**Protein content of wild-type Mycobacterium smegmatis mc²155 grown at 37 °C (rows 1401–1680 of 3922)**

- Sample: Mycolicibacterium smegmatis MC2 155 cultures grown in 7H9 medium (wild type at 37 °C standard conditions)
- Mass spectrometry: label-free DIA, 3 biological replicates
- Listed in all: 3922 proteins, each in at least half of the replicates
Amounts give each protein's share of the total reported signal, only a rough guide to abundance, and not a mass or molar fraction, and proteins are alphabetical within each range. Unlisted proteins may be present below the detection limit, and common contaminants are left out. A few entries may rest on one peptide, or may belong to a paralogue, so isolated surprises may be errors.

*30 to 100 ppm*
- ackA, Acetate kinase
- ald, Alanine dehydrogenase
- arcA, Arginine deiminase
- argR, Arginine repressor
- car, NAD dependent epimerase/dehydratase family protein
- coaX, Type III pantothenate kinase
- cynS, Cyanate hydratase
- cysA, Sulfate/thiosulfate import ATP-binding protein CysA
- dnaA, Chromosomal replication initiator protein DnaA
- egtB, Hercynine oxygenase
- egtD, Histidine N-alpha-methyltransferase
- era, GTPase Era
- fbaA, Fructose-bisphosphate aldolase, class II
- glgE, Alpha-1,4-glucan:maltose-1-phosphate maltosyltransferase
- gmk, Guanylate kinase
- hemA, Glutamyl-tRNA reductase
- hrpA, ATP-dependent helicase HrpA
- hutU, Urocanate hydratase
- hypB, Hydrogenase accessory protein HypB
- ispE, 4-diphosphocytidyl-2-C-methyl-D-erythritol kinase
- ku, Non-homologous end joining protein Ku
- lerK, L-erythrulose 1-kinase
- lipB, Octanoyltransferase
- lppH, Putative conserved lipoprotein lpph
- malQ, 4-alpha-glucanotransferase
- menG, Demethylmenaquinone methyltransferase
- miaB, tRNA-2-methylthio-N(6)-dimethylallyladenosine synthase
- moaC, Cyclic pyranopterin monophosphate synthase
- MSMEG_0020, Periplasmic binding protein
- MSMEG_0033, Protein phosphatase 2C
- MSMEG_0053, CobQ/CobB/MinD/ParA nucleotide binding domain-containing protein
- MSMEG_0077, ESX-1 secretion-associated protein
- MSMEG_0078, ESX-1 secretion-associated protein EspA/EspE-like domain-containing protein
- MSMEG_0081, DNA-binding protein
- MSMEG_0091, Putative transcriptional regulator
- MSMEG_0120, Probable transcriptional regulatory protein
- MSMEG_0195, Steroid monooxygenase
- MSMEG_0212, Lyase
- MSMEG_0219, RNA polymerase sigma factor
- MSMEG_0240, Uncharacterized protein
- MSMEG_0244, Two component response transcriptional regulatory protein prra
- MSMEG_0338, Acyl-CoA dehydrogenase fadE12
- MSMEG_0394, Uncharacterized protein
- MSMEG_0442, Tetracyclin repressor, C-all-alpha domain protein
- MSMEG_0443, Hydrolase, carbon-nitrogen family protein
- MSMEG_0447, Uncharacterized protein
- MSMEG_0480, Transcriptional regulator, GntR family protein
- MSMEG_0535, GntR-family protein transcriptional regulator
- MSMEG_0536, Intracellular protease, PfpI family protein
- MSMEG_0542, Antar domain protein
- MSMEG_0551, ABC nitrate/sulfonate/bicarbonate transporter, ATPase subunit
- MSMEG_0594, Iron-sulfur cluster binding protein
- MSMEG_0641, Binding-protein-dependent transport systems inner membrane component
- MSMEG_0645, Putative beta-1,3-glucanase
- MSMEG_0672, GAF domain-containing protein
- MSMEG_0682, Mycothiol-dependent maleylpyruvate isomerase metal-binding domain-containing protein
- MSMEG_0737, Dehydrogenase
- MSMEG_0740, Glycosyl hydrolase family protein 76
- MSMEG_0743, Xanthine dehydrogenase
- MSMEG_0750, Membrane protein
- MSMEG_0775, Metallo-beta-lactamase superfamily protein
- MSMEG_0819, N-carbamoyl-L-amino acid amidohydrolase
- MSMEG_0838, AsnC-family protein transcriptional regulator
- MSMEG_0915, Polyphosphate kinase 2 superfamily protein
- MSMEG_0967, Peptidase
- MSMEG_0978, Aminotransferase, class V superfamily protein
- MSMEG_0987, Transmembrane protein
- MSMEG_1005, Methyltransferase type 11
- MSMEG_1006, Aminoglycoside phosphotransferase
- MSMEG_1015, Transcriptional regulator, TetR family protein
- MSMEG_1016, Secreted protein
- MSMEG_1029, Probable transcriptional regulatory protein
- MSMEG_1053, Pyrrolo-quinoline quinone repeat domain-containing protein
- MSMEG_1078, Hydrolase
- MSMEG_1089, Uncharacterized protein
- MSMEG_1107, Isonitrile hydratase, putative
- MSMEG_1114, Short chain dehydrogenase
- MSMEG_1238, Type III restriction enzyme, res subunit
- MSMEG_1243, DUF4007 domain-containing protein
- MSMEG_1245, Phosphoadenosine phosphosulfate reductase
- MSMEG_1250, ISMsm7, transposase orfA
- MSMEG_1252, DNA helicase
- MSMEG_1254, DEAD/DEAH box helicase
- MSMEG_1260, Uncharacterized protein
- MSMEG_1305, TetR family protein regulatory protein
- MSMEG_1331, Enoyl-CoA hydratase
- MSMEG_1363, Glucokinase
- MSMEG_1384, (S)-ureidoglycine aminohydrolase cupin domain-containing protein
- MSMEG_1430, Transcriptional regulator, TetR family protein
- MSMEG_1480, Putative S-adenosyl-L-methionine-dependent methyltransferase MSMEG_1480/MSMEI_1444
- MSMEG_1492, Transcriptional regulator, MarR family protein
- MSMEG_1577, tRNA threonylcarbamoyladenosine biosynthesis protein TsaE
- MSMEG_1578, Peptidase M22, glycoprotease
- MSMEG_1638, Roadblock/LC7 domain protein
- MSMEG_1640, ATP/GTP-binding protein
- MSMEG_1707, Phosphatase YfbT
- MSMEG_1736, Glycerol-3-phosphate dehydrogenase
- MSMEG_1763, Leucine-responsive regulatory protein
- MSMEG_1783, Uncharacterized protein
- MSMEG_1837, Secreted protein
- MSMEG_1886, Fatty acid desaturase
- MSMEG_1891, Putative SOS response-associated peptidase
- MSMEG_1924, N-acetyltransferase Ats1
- MSMEG_1938, Aminoglycoside phosphotransferase
- MSMEG_1945, Ion channel membrane protein
- MSMEG_2010, Stress responsive A/B Barrel Domain superfamily protein
- MSMEG_2038, Monooxygenase, flavin-binding family protein
- MSMEG_2042, Phosphotransferase enzyme family protein
- MSMEG_2074, AB hydrolase-1 domain-containing protein
- MSMEG_2106, Putative transcriptional regulator
- MSMEG_2116, PTS system, glucose-specific IIBC component
- MSMEG_2121, Multiphosphoryl transfer protein (MTP)
- MSMEG_2128, Malonyl CoA decarboxylase
- MSMEG_2247, Dihydrokaempferol 4-reductase
- MSMEG_2259, Carbon starvation protein A
- MSMEG_2354, Oxidoreductase
- MSMEG_2359, Methionine synthase, vitamin-B12 independent
- MSMEG_2363, Amino acid-binding ACT
- MSMEG_2444, Dienelactone hydrolase family protein
- MSMEG_2497, Amidase family protein
- MSMEG_2500, Uncharacterized protein
- MSMEG_2512, Lactate 2-monooxygenase
- MSMEG_2571, Cupin 2, conserved barrel
- MSMEG_2606, ArsR-family protein transcriptional regulator
- MSMEG_2612, Serine aminopeptidase S33 domain-containing protein
- MSMEG_2614, ElaA protein
- MSMEG_2647, Metallophosphoesterase
- MSMEG_2657, Peptidase, M16 family protein
- MSMEG_2666, Multimeric flavodoxin WrbA
- MSMEG_2691, Acetyltransferase, gnat family protein
- MSMEG_2777, Alpha/beta hydrolase fold
- MSMEG_2778, Ribonuclease D
- MSMEG_2787, Putative riboflavin biosynthesis protein RibD
- MSMEG_2791, Pyridoxamine 5'-phosphate oxidase family protein
- MSMEG_2797, LysR-family protein transcriptional regulator
- MSMEG_2820, Uncharacterized protein
- MSMEG_3019, Zinc-ribbon domain-containing protein
- MSMEG_3024, NovD
- MSMEG_3026, Putative pre-16S rRNA nuclease
- MSMEG_3040, Beta-lactamase
- MSMEG_3041, Thiopurine S-methyltransferase (Tpmt) superfamily protein
- MSMEG_3095, D-ribose-binding periplasmic protein
- MSMEG_3119, ABC transporter, ATP-binding subunit
- MSMEG_3139, Enoyl-CoA hydratase/isomerase
- MSMEG_3153, Uncharacterized protein
- MSMEG_3155, Band 7 protein
- MSMEG_3160, LAO/AO transport system ATPase
- MSMEG_3170, Conserved domain protein
- MSMEG_3204, Nitroreductase
- MSMEG_3234, Integral membrane protein
- MSMEG_3251, Branched-chain amino acid ABC transporter ATP-binding protein
- MSMEG_3284, Transcriptional regulator, MarR family protein
- MSMEG_3293, Uncharacterized protein
- MSMEG_3332, Transcriptional regulator, TetR family protein
- MSMEG_3345, Transcriptional regulator, GntR family protein
- MSMEG_3375, Alcohol dehydrogenase
- MSMEG_3396, Transcriptional regulator, IclR family protein
- MSMEG_3419, Ferritin-like domain-containing protein
- MSMEG_3468, AMP-binding enzyme
- MSMEG_3492, Phosphodiesterase
- MSMEG_3515, 3-alpha-(Or 20-beta)-hydroxysteroid dehydrogenase
- MSMEG_3636, Ferric iron-binding periplasmic protein of ABC transporter
- MSMEG_3641, VWFA domain-containing protein
- MSMEG_3685, Transmembrane protein
- MSMEG_3745, MutT/nudix family protein
- MSMEG_3748, Thiamin pyrophosphokinase, catalytic domain protein
- MSMEG_3782, Endoribonuclease L-PSP, putative
- MSMEG_3856, Transcriptional regulator, CadC
- MSMEG_3861, Amidohydrolase 3
- MSMEG_3879, Short chain dehydrogenase
- MSMEG_3952, Uncharacterized protein
- MSMEG_3980, Transcriptional regulator, GntR family protein
- MSMEG_4034, NAD dependent epimerase/dehydratase family protein
- MSMEG_4084, Putative acyl-CoA dehydrogenase
- MSMEG_4113, Acyl-CoA dehydrogenase
- MSMEG_4126, Hydrolase, isochorismatase family protein
- MSMEG_4165, [NAD+] benzaldehyde dehydrogenase
- MSMEG_4190, Inositol monophosphatase family protein
- MSMEG_4191, Phosphatidylinositol kinase
- MSMEG_4218, Possible conserved transmembrane protein
- MSMEG_4220, Pyridoxal phosphate homeostasis protein
- MSMEG_4251, Cyclase/dehydrase
- MSMEG_4252, Polyketide cyclase / dehydrase and lipid transport
- MSMEG_4280, Short chain dehydrogenase
- MSMEG_4284, TIGR01777 family protein
- MSMEG_4288, Integral membrane protein
- MSMEG_4382, Dehydrogenase/reductase SDR family protein member 10
- MSMEG_4450, Alpha/beta hydrolase
- MSMEG_4484, Putative conserved transmembrane protein
- MSMEG_4507, Transcription regulator of the Arc/MetJ class
- MSMEG_4572, DNA polymerase III, delta subunit
- MSMEG_4579, Phosphoglycerate mutase family protein
- MSMEG_4589, Rhodanese domain protein/cystathionine beta-lyase
- MSMEG_4703, Glycerol-3-phosphate acyltransferase
- MSMEG_4713, HpcH/HpaI aldolase/citrate lyase family protein
- MSMEG_4739, Methyltransferase
- MSMEG_4967, Luciferase-like domain-containing protein
- MSMEG_5004, DNA repair exonuclease
- MSMEG_5005, LprC protein
- MSMEG_5030, Deazaflavin-dependent nitroreductase family protein
- MSMEG_5038, Putative cytochrome P450 123
- MSMEG_5057, Suppressor of fused-like domain-containing protein
- MSMEG_5182, 2-Nitropropane dioxygenase
- MSMEG_5185, Enoyl-CoA hydratase PaaB
- MSMEG_5215, Deazaflavin-dependent nitroreductase family protein
- MSMEG_5220, Esterase/lipase/thioesterase
- MSMEG_5268, Integral membrane protein
- MSMEG_5276, Enoyl-CoA hydratase
- MSMEG_5284, Patatin
- MSMEG_5287, Dehydrogenase
- MSMEG_5388, Transposase
- MSMEG_5418, Iron permease FTR1
- MSMEG_5470, Molybdopterin biosynthesis protein MoeA 1
- MSMEG_5477, 2-hydroxy-3-oxopropionate reductase
- MSMEG_5478, Hydroxypyruvate isomerase, putative
- MSMEG_5511, von Willebrand factor, type A
- MSMEG_5568, Clavaldehyde dehydrogenase
- MSMEG_5614, 3-keto-5-aminohexanoate cleavage enzyme
- MSMEG_5638, Metallo-beta-lactamase family protein
- MSMEG_5681, Probable ferredoxin/ferredoxin--NADP reductase
- MSMEG_5685, DNA-binding protein
- MSMEG_5687, 23s ribosomal RNA methyltransferase
- MSMEG_5705, Helicase XPB/Ssl2 N-terminal domain-containing protein
- MSMEG_5866, Alcohol dehydrogenase B
- MSMEG_5922, Lipid-transfer protein
- MSMEG_5923, Acetyl-CoA acetyltransferase
- MSMEG_5927, Uncharacterized protein
- MSMEG_5931, Short chain dehydrogenase
- MSMEG_6041, Putative acyl-CoA dehydrogenase
- MSMEG_6071, Metallo-beta-lactamase superfamily protein
- MSMEG_6089, Cobalt transporter subunit (CbtA)
- MSMEG_6183, Serine protease
- MSMEG_6197, Diaminopimelate decarboxylase
- MSMEG_6202, Secreted protein
- MSMEG_6240, VWA containing CoxE-like protein
- MSMEG_6258, Nitroreductase family protein
- MSMEG_6278, Metallo-beta-lactamase superfamily protein, putative
- MSMEG_6303, Carboxylic ester hydrolase
- MSMEG_6387, Probable arabinosyltransferase A
- MSMEG_6388, Probable arabinosyltransferase B
- MSMEG_6389, Probable arabinosyltransferase A
- MSMEG_6402, Decaprenylphosphoryl-5-phosphoribose phosphatase
- MSMEG_6408, Acyltransferase family protein
- MSMEG_6411, Uncharacterized protein
- MSMEG_6482, Secreted protein
- MSMEG_6506, Nicotinamidase/pyrazinamidase
- MSMEG_6524, ABC Polyamine/Opine/Phosphonate transporter, periplasmic ligand binding protein
- MSMEG_6541, Anti-sigma factor antagonist
- MSMEG_6592, Short-chain dehydrogenase/reductase SDR
- MSMEG_6603, NADH:flavin oxidoreductase/nadh oxidase
- MSMEG_6627, Nitroreductase family protein
- MSMEG_6662, Short chain dehydrogenase
- MSMEG_6665, Integral membrane protein
- MSMEG_6723, Aminobenzoate synthetase
- MSMEG_6726, ABC transporter, permease protein
- MSMEG_6800, Phosphoribulokinase/uridine kinase
- MSMEG_6842, 2,2-dialkylglycine decarboxylase
- MSMEG_6869, Regulatory protein
- MSMEG_6914, Mannosylglycerate hydrolase MGH1-like glycoside hydrolase domain-containing protein
- mtnP, S-methyl-5'-thioadenosine phosphorylase
- murB, UDP-N-acetylenolpyruvoylglucosamine reductase
- murC, UDP-N-acetylmuramate--L-alanine ligase
- murI, Glutamate racemase
- pdtaS, Sensor histidine kinase PdtaS
- prfC, Peptide chain release factor 3
- prmC, Release factor glutamine methyltransferase
- ptsI, Phosphoenolpyruvate-protein phosphotransferase
- purN, Phosphoribosylglycinamide formyltransferase
- pyrD, Dihydroorotate dehydrogenase (quinone)
- rbsK, Ribokinase
- relA, GTP pyrophosphokinase
- rimI, Ribosomal-protein-alanine acetyltransferase
- ruvA, Holliday junction branch migration complex subunit RuvA
- ruvB, Holliday junction branch migration complex subunit RuvB
- saeB, Putative ESX-1 scaffolding and assembly protein SaeB
- smc, Chromosome partition protein Smc
- thiL, Thiamine-monophosphate kinase
- vgb, Virginiamycin B lyase
- xypA, Xylitol-binding protein
- ydiU, Protein nucleotidyltransferase YdiU